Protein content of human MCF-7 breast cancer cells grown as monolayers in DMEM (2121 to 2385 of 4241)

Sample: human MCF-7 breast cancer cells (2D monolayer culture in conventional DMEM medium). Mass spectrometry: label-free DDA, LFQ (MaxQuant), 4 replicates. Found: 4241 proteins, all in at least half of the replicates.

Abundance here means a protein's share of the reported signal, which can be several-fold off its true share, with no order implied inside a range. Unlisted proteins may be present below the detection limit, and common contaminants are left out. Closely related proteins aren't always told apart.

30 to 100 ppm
gene_name,accession,name
ABHD16A,O95870,Phosphatidylserine lipase ABHD16A
ACBD3,Q9H3P7,Golgi resident protein GCP60
ACOX1,Q15067,Peroxisomal acyl-coenzyme A oxidase 1
ACOX3,O15254,Peroxisomal acyl-coenzyme A oxidase 3
ACSF3,Q4G176,"Malonate--CoA ligase ACSF3, mitochondrial"
ADNP,Q9H2P0,Activity-dependent neuroprotector homeobox protein
AKAP8L,Q9ULX6,A-kinase anchor protein 8-like
AKAP9,Q99996,A-kinase anchor protein 9
ALDH16A1,Q8IZ83,Aldehyde dehydrogenase family 16 member A1
ALDH5A1,P51649,"Succinate-semialdehyde dehydrogenase, mitochondrial"
ALG5,Q9Y673,Dolichyl-phosphate beta-glucosyltransferase
AQR,O60306,RNA helicase aquarius
ARHGAP17,Q68EM7,Rho GTPase-activating protein 17
ARL2,P36404,ADP-ribosylation factor-like protein 2
ARL3,P36405,ADP-ribosylation factor-like protein 3
ARL8A,Q96BM9,ADP-ribosylation factor-like protein 8A
ASL,P04424,Argininosuccinate lyase
ASPSCR1,Q9BZE9,Tether containing UBX domain for GLUT4
ATG3,Q9NT62,Ubiquitin-like-conjugating enzyme ATG3
ATP13A1,Q9HD20,Endoplasmic reticulum transmembrane helix translocase
ATP6V1E1,P36543,V-type proton ATPase subunit E 1
ATP6V1F,Q16864,V-type proton ATPase subunit F
BOP1,Q14137,Ribosome biogenesis protein BOP1
BRD4,O60885,Bromodomain-containing protein 4
BRI3BP,Q8WY22,BRI3-binding protein
C2CD2L,O14523,Phospholipid transfer protein C2CD2L
C8orf82,Q6P1X6,UPF0598 protein C8orf82
CAB39,Q9Y376,Calcium-binding protein 39
CAMK2G,Q13555,Calcium/calmodulin-dependent protein kinase type II subunit gamma
CARS1,P49589,"Cysteine--tRNA ligase, cytoplasmic"
CCAR1,Q8IX12,Cell division cycle and apoptosis regulator protein 1
CCZ1/CCZ1B,P86791,Vacuolar fusion protein CCZ1 homolog
CD276,Q5ZPR3,CD276 antigen
CDK11B/CDK11A,P21127,Cyclin-dependent kinase 11B
CDK4,P11802,Cyclin-dependent kinase 4
CHCHD2/CHCHD2P9,Q9Y6H1,Coiled-coil-helix-coiled-coil-helix domain-containing protein 2
CIAO2B,Q9Y3D0,Cytosolic iron-sulfur assembly component 2B
CIAPIN1,Q6FI81,Anamorsin
CLIC3,O95833,Chloride intracellular channel protein 3
CLUH,O75153,Clustered mitochondria protein homolog
COG7,P83436,Conserved oligomeric Golgi complex subunit 7
COMMD3,Q9UBI1,COMM domain-containing protein 3
COMMD8,Q9NX08,COMM domain-containing protein 8
COQ9,O75208,"Ubiquinone biosynthesis protein COQ9, mitochondrial"
CPPED1,Q9BRF8,Serine/threonine-protein phosphatase CPPED1
CPSF3,Q9UKF6,Cleavage and polyadenylation specificity factor subunit 3
CSNK2A2,P19784,Casein kinase II subunit alpha'
CYB561,P49447,Transmembrane ascorbate-dependent reductase CYB561
DAD1,P61806,Dolichyl-diphosphooligosaccharide--protein glycosyltransferase subunit DAD1
DCPS,Q96C86,m7GpppX diphosphatase
DHODH,Q02127,"Dihydroorotate dehydrogenase (quinone), mitochondrial"
DNAJA3,Q96EY1,"DnaJ homolog subfamily A member 3, mitochondrial"
DNAJC7,Q99615,DnaJ homolog subfamily C member 7
DPY30,Q9C005,Protein dpy-30 homolog
DRG2,P55039,Developmentally-regulated GTP-binding protein 2
DSG2,Q14126,Desmoglein-2
EIF2B4,Q9UI10,Translation initiation factor eIF2B subunit delta
ELAC2,Q9BQ52,Zinc phosphodiesterase ELAC protein 2
EMC3,Q9P0I2,ER membrane protein complex subunit 3
EMC6,Q9BV81,ER membrane protein complex subunit 6
EMC8,O43402,ER membrane protein complex subunit 8
EPHB4,P54760,Ephrin type-B receptor 4
EPS15L1,Q9UBC2,Epidermal growth factor receptor substrate 15-like 1
ERGIC3,Q9Y282,Endoplasmic reticulum-Golgi intermediate compartment protein 3
EXOC2,Q96KP1,Exocyst complex component 2
EXOSC10,Q01780,Exosome complex component 10
FAH,P16930,Fumarylacetoacetase
FAM3C,Q92520,Protein FAM3C
FAM91A1,Q658Y4,Protein FAM91A1
FIP1L1,Q6UN15,Pre-mRNA 3'-end-processing factor FIP1
FKBP10,Q96AY3,Peptidyl-prolyl cis-trans isomerase FKBP10
GAK,O14976,Cyclin-G-associated kinase
GALNT3,Q14435,Polypeptide N-acetylgalactosaminyltransferase 3
GALNT6,Q8NCL4,Polypeptide N-acetylgalactosaminyltransferase 6
GMPPB,Q9Y5P6,Mannose-1-phosphate guanylyltransferase catalytic subunit beta
GOLPH3L,Q9H4A5,Golgi phosphoprotein 3-like
GPR89B/GPR89A,P0CG08,Golgi pH regulator B
GRIPAP1,Q4V328,GRIP1-associated protein 1
GSK3B,P49841,Glycogen synthase kinase-3 beta
GTF2F1,P35269,General transcription factor IIF subunit 1
GTF2F2,P13984,General transcription factor IIF subunit 2
GUSB,P08236,Beta-glucuronidase
HARS2,P49590,"Histidine--tRNA ligase, mitochondrial"
HDGFL2,Q7Z4V5,Hepatoma-derived growth factor-related protein 2
HEBP2,Q9Y5Z4,Heme-binding protein 2
HIBCH,Q6NVY1,"3-hydroxyisobutyryl-CoA hydrolase, mitochondrial"
HSPA14,Q0VDF9,Heat shock 70 kDa protein 14
ILK,Q13418,Scaffold protein ILK
ILKAP,Q9H0C8,Integrin-linked kinase-associated serine/threonine phosphatase 2C
IMPA1,P29218,Inositol monophosphatase 1
IPO9,Q96P70,Importin-9
ISYNA1,Q9NPH2,Inositol-3-phosphate synthase 1
ITPR3,Q14573,"Inositol 1,4,5-trisphosphate-gated calcium channel ITPR3"
KDM3B,Q7LBC6,Lysine-specific demethylase 3B
KLC2,Q9H0B6,Kinesin light chain 2
KPNA3,O00505,Importin subunit alpha-4
LARP4,Q71RC2,La-related protein 4
LARP4B,Q92615,La-related protein 4B
LIMA1,Q9UHB6,LIM domain and actin-binding protein 1
LSM1,O15116,U6 snRNA-associated Sm-like protein LSm1
LSM14B,Q9BX40,Protein LSM14 homolog B
LUC7L3,O95232,Luc7-like protein 3
LYAR,Q9NX58,Cell growth-regulating nucleolar protein
MAGED2,Q9UNF1,Melanoma-associated antigen D2
MBD3,O95983,Methyl-CpG-binding domain protein 3
MBNL1,Q9NR56,Muscleblind-like protein 1
MCFD2,Q8NI22,Multiple coagulation factor deficiency protein 2
MED24,O75448,Mediator of RNA polymerase II transcription subunit 24
MFAP1,P55081,Microfibrillar-associated protein 1
MIX23,Q4VC31,Protein MIX23
MOB4,Q9Y3A3,MOB-like protein phocein
MORF4L1,Q9UBU8,Mortality factor 4-like protein 1
MPC2,O95563,Mitochondrial pyruvate carrier 2
MRPL16,Q9NX20,Large ribosomal subunit protein uL16m
MRPL40,Q9NQ50,Large ribosomal subunit protein mL40
MRPL44,Q9H9J2,Large ribosomal subunit protein mL44
MRPL45,Q9BRJ2,Large ribosomal subunit protein mL45
MRPS11,P82912,Small ribosomal subunit protein uS11m
MRPS12,O15235,Small ribosomal subunit protein uS12m
MRPS15,P82914,Small ribosomal subunit protein uS15m
MRPS18B,Q9Y676,Small ribosomal subunit protein mS40
MRPS30,Q9NP92,Large ribosomal subunit protein mL65
MRPS35,P82673,Small ribosomal subunit protein mS35
MSRA,Q9UJ68,Mitochondrial peptide methionine sulfoxide reductase
MTA1,Q13330,Metastasis-associated protein MTA1
MYCBP,Q99417,c-Myc-binding protein
NAGLU,P54802,Alpha-N-acetylglucosaminidase
NCAM2,O15394,Neural cell adhesion molecule 2
NCAPD2,Q15021,Condensin complex subunit 1
NCSTN,Q92542,Nicastrin
NDUFA3,O95167,NADH dehydrogenase [ubiquinone] 1 alpha subcomplex subunit 3
NDUFA7,O95182,NADH dehydrogenase [ubiquinone] 1 alpha subcomplex subunit 7
NEDD4,P46934,E3 ubiquitin-protein ligase NEDD4
NELFA,Q9H3P2,Negative elongation factor A
NHLRC2,Q8NBF2,NHL repeat-containing protein 2
NIF3L1,Q9GZT8,NIF3-like protein 1
NLN,Q9BYT8,"Neurolysin, mitochondrial"
NT5DC1,Q5TFE4,5'-nucleotidase domain-containing protein 1
NUDT4/NUDT4B,Q9NZJ9,Diphosphoinositol polyphosphate phosphohydrolase 2
NUP37,Q8NFH4,Nucleoporin Nup37
NUP93,Q8N1F7,Nuclear pore complex protein Nup93
NUP98,P52948,Nuclear pore complex protein Nup98-Nup96
OGFR,Q9NZT2,Opioid growth factor receptor
OGT,O15294,UDP-N-acetylglucosamine--peptide N-acetylglucosaminyltransferase 110 kDa subunit
PARN,O95453,Poly(A)-specific ribonuclease PARN
PATZ1,Q9HBE1,"POZ-, AT hook-, and zinc finger-containing protein 1"
PBDC1,Q9BVG4,Protein PBDC1
PBRM1,Q86U86,Protein polybromo-1
PCYT2,Q99447,Ethanolamine-phosphate cytidylyltransferase
PDXDC1,Q6P996,Pyridoxal-dependent decarboxylase domain-containing protein 1
PEF1,Q9UBV8,Peflin
PELO,Q9BRX2,Protein pelota homolog
PLAA,Q9Y263,Phospholipase A-2-activating protein
PLBD2,Q8NHP8,Putative phospholipase B-like 2
PLD3,Q8IV08,5'-3' exonuclease PLD3
PLEKHA6,Q9Y2H5,Pleckstrin homology domain-containing family A member 6
PLXNB2,O15031,Plexin-B2
POFUT1,Q9H488,GDP-fucose protein O-fucosyltransferase 1
POLR1D,P0DPB6,DNA-directed RNA polymerases I and III subunit RPAC2
POLR2E,P19388,"DNA-directed RNA polymerases I, II, and III subunit RPABC1"
PON2,Q15165,Serum paraoxonase/arylesterase 2
PPAT,Q06203,Amidophosphoribosyltransferase
PPCS,Q9HAB8,Phosphopantothenate--cysteine ligase
PPID,Q08752,Peptidyl-prolyl cis-trans isomerase D
PPP1R8,Q12972,Nuclear inhibitor of protein phosphatase 1
PPP4R2,Q9NY27,Serine/threonine-protein phosphatase 4 regulatory subunit 2
PPP6R3,Q5H9R7,Serine/threonine-protein phosphatase 6 regulatory subunit 3
PRCC,Q92733,Proline-rich protein PRCC
PRKCD,Q05655,Protein kinase C delta type
PRPS1,P60891,Ribose-phosphate pyrophosphokinase 1
PRRC2C,Q9Y520,Protein PRRC2C
PSIP1,O75475,PC4 and SFRS1-interacting protein
PSPH,P78330,Phosphoserine phosphatase
PTCD1,O75127,"Pentatricopeptide repeat-containing protein 1, mitochondrial"
PTGES2,Q9H7Z7,Prostaglandin E synthase 2
QDPR,P09417,Dihydropteridine reductase
RABGAP1,Q9Y3P9,Rab GTPase-activating protein 1
RAP1GDS1,P52306,Rap1 GTPase-GDP dissociation stimulator 1
RBM12B,Q8IXT5,RNA-binding protein 12B
RBM27,Q9P2N5,RNA-binding protein 27
RBM42,Q9BTD8,RNA-binding protein 42
RETREG3,Q86VR2,Reticulophagy regulator 3
RETSAT,Q6NUM9,"All-trans-retinol 13,14-reductase"
RFC4,P35249,Replication factor C subunit 4
RHOG,P84095,Rho-related GTP-binding protein RhoG
RHOT2,Q8IXI1,Mitochondrial Rho GTPase 2
RNASET2,O00584,Ribonuclease T2
RPF2,Q9H7B2,Ribosome production factor 2 homolog
RRAGA/RRAGB,Q7L523,Ras-related GTP-binding protein A
RRM2,P31350,Ribonucleoside-diphosphate reductase subunit M2
RRP9,O43818,U3 small nucleolar RNA-interacting protein 2
SACM1L,Q9NTJ5,Phosphatidylinositol-3-phosphatase SAC1
SCRN1,Q12765,Secernin-1
SCYL1,Q96KG9,N-terminal kinase-like protein
SDF2L1,Q9HCN8,Stromal cell-derived factor 2-like protein 1
SDHB,P21912,"Succinate dehydrogenase [ubiquinone] iron-sulfur subunit, mitochondrial"
SDSL,Q96GA7,Serine dehydratase-like
SEC23IP,Q9Y6Y8,SEC23-interacting protein
SEC63,Q9UGP8,Translocation protein SEC63 homolog
SLC25A29,Q8N8R3,Mitochondrial basic amino acids transporter
SLC27A2,O14975,Long-chain fatty acid transport protein 2
SLC27A3,Q5K4L6,Long-chain fatty acid transport protein 3
SLC27A4,Q6P1M0,Long-chain fatty acid transport protein 4
SLC2A1,P11166,"Solute carrier family 2, facilitated glucose transporter member 1"
SLC35A4,L0R6Q1,SLC35A4 upstream open reading frame protein
SLC5A6,Q9Y289,Sodium-dependent multivitamin transporter
SMARCE1,Q969G3,SWI/SNF-related matrix-associated actin-dependent regulator of chromatin subfamily E member 1
SMC2,O95347,Structural maintenance of chromosomes protein 2
SMPDL3B,Q92485,Acid sphingomyelinase-like phosphodiesterase 3b
SNX27,Q96L92,Sorting nexin-27
SPRYD4,Q8WW59,SPRY domain-containing protein 4
SPTLC2,O15270,Serine palmitoyltransferase 2
SRPK2,P78362,SRSF protein kinase 2
STAMBP,O95630,STAM-binding protein
STAT3,P40763,Signal transducer and activator of transcription 3
STOM,P27105,Stomatin
SUCLA2,Q9P2R7,"Succinate--CoA ligase [ADP-forming] subunit beta, mitochondrial"
SUPT5H,O00267,Transcription elongation factor SPT5
TARS2,Q9BW92,"Threonine--tRNA ligase, mitochondrial"
TBC1D24,Q9ULP9,TBC1 domain family member 24
TBK1,Q9UHD2,Serine/threonine-protein kinase TBK1
TCF25,Q9BQ70,Ribosome quality control complex subunit TCF25
TCOF1,Q13428,Treacle protein
TERF2IP,Q9NYB0,Telomeric repeat-binding factor 2-interacting protein 1
TES,Q9UGI8,Testin
THOC6,Q86W42,THO complex subunit 6
TIMM8A,O60220,Mitochondrial import inner membrane translocase subunit Tim8 A
TM7SF2,O76062,Delta(14)-sterol reductase TM7SF2
TMED5,Q9Y3A6,Transmembrane emp24 domain-containing protein 5
TOP2A,P11388,DNA topoisomerase 2-alpha
TP53I3,Q53FA7,Quinone oxidoreductase PIG3
TPMT,P51580,Thiopurine S-methyltransferase
TPP1,O14773,Tripeptidyl-peptidase 1
TPX2,Q9ULW0,Targeting protein for Xklp2
TRAPPC3,O43617,Trafficking protein particle complex subunit 3
TRIM24,O15164,Transcription intermediary factor 1-alpha
TRIP11,Q15643,Thyroid receptor-interacting protein 11
TRIP13,Q15645,Pachytene checkpoint protein 2 homolog
TSG101,Q99816,Tumor susceptibility gene 101 protein
TSPAN13,O95857,Tetraspanin-13
TXLNA,P40222,Alpha-taxilin
UBA5,Q9GZZ9,Ubiquitin-like modifier-activating enzyme 5
UBE3C,Q15386,Ubiquitin-protein ligase E3C
UBE4A,Q14139,Ubiquitin conjugation factor E4 A
UBL4A,P11441,Ubiquitin-like protein 4A
UBL5,Q9BZL1,Ubiquitin-like protein 5
UBR4,Q5T4S7,E3 ubiquitin-protein ligase UBR4
UBXN7,O94888,UBX domain-containing protein 7
UFD1,Q92890,Ubiquitin recognition factor in ER-associated degradation protein 1
UQCC2,Q9BRT2,Ubiquinol-cytochrome c reductase complex assembly factor 2
VAV2,P52735,Guanine nucleotide exchange factor VAV2
WASH3P/WASH2P/WASH6P/…,C4AMC7,Putative WAS protein family homolog 3
WASHC2A,Q641Q2,WASH complex subunit 2A
WBP2,Q969T9,WW domain-binding protein 2
WDR12,Q9GZL7,Ribosome biogenesis protein WDR12
WDR3,Q9UNX4,WD repeat-containing protein 3
WDR43,Q15061,WD repeat-containing protein 43
WDR82,Q6UXN9,WD repeat-containing protein 82
XRCC1,P18887,DNA repair protein XRCC1
YY1,P25490,Transcriptional repressor protein YY1
ZC3H14,Q6PJT7,Zinc finger CCCH domain-containing protein 14
ZC3H15,Q8WU90,Zinc finger CCCH domain-containing protein 15
ZFPL1,O95159,Zinc finger protein-like 1
ZNF326,Q5BKZ1,DBIRD complex subunit ZNF326
ZNRD2,O60232,Protein ZNRD2